## Bacillus subtilis Mannose-6-phosphate isomerase ManA (manA)

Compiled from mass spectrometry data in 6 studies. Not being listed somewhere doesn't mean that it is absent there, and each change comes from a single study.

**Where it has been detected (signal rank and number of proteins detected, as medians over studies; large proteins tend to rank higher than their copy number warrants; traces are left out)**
• cultured cells — #450 of 1700 (5 studies, 130 to 530)
• spores and germinating cells — #440 of 1500 (1 study)

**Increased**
• Bacillus subtilis PY79 cells with stop codons in rsbRA and rsbS and deletion of other stressosome components vs Bacillus subtilis PY79 wild-type cells | rsbRA and rsbS stop codons with other stressosome component deletions vs wild type, untreated | 1.5-fold (n=3)

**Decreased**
• Bacillus subtilis PY79 cells with clean deletion of rsbRA-rsbS and all other stressosome components vs Bacillus subtilis PY79 wild-type cells | stressosome component deletion vs wild type, untreated | 1.8-fold (n=3)
• Bacillus subtilis 168 cells grown in LB | transition phase vs late exponential phase, wild type | 2-fold (n=4)